== KEG – E3 ubiquitin-protein ligase KEG, Arabidopsis thaliana ==

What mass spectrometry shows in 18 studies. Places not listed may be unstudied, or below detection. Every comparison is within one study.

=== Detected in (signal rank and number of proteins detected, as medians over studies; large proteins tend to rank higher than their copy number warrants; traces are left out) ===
cell suspension culture | rank 1300 of 4800 (1 study)
root | rank 2400 of 6600 (5 studies, 2100 to 2800)
cultured cells | rank 2500 of 4700 (2 studies, 1800 to 3100)
seed | rank 3300 of 7800 (1 study)
seedling | rank 3200 of 6000 (2 studies, 2600 to 3700)
shoot | rank 3500 of 6100 (2 studies, 3200 to 3800)
whole plant | rank 4300 of 8500 (2 studies, 4100 to 4500)

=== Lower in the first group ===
seeds of Arabidopsis thaliana accession Cvi-0 vs seeds of Arabidopsis thaliana accession Col-0; Cvi-0 vs Col-0, imbibed seeds, monosomal fraction: 3.1x (n=3)
seeds of Arabidopsis thaliana accession Cvi-0 vs seeds of Arabidopsis thaliana accession Col-0; Cvi-0 vs Col-0, imbibed seeds, polysomal fraction: 2.5x (n=3)
Arabidopsis thaliana Col-0 plants; carbon starvation vs control with carbon: 1.9x (n=4)
Arabidopsis thaliana plants; carbon starvation vs control with carbon, in atg7 knockout: 2.2x (n=4)

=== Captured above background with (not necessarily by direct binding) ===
streptavidin pull-downs from 10-day-old Arabidopsis thaliana seedlings; ACINUSΔRSB-TurboID vs TurboID-YFP control: quantified only in ACINUS ΔRSB-TurboID (n=3)
click-enriched newly synthesized proteins from Arabidopsis thaliana seedlings; AHA-labelled click enrichment vs no-AHA control: 5.3x (n=4)
streptavidin pull-downs of biotinylated proteins from five-day-old Arabidopsis thaliana seedlings; TurboID-YFP-REM1.2 vs Col-0 without TurboID, both in 0.5 M sorbitol for 15 min: quantified only in REM1.2 sorbitol (n=3)
biotin-labelled streptavidin pull-downs from transgenic Arabidopsis thaliana seedlings expressing nuclear TurboID-YFP; histone H2B-TurboID pull-down vs nuclear TurboID-YFP control: 6.9x (n=3)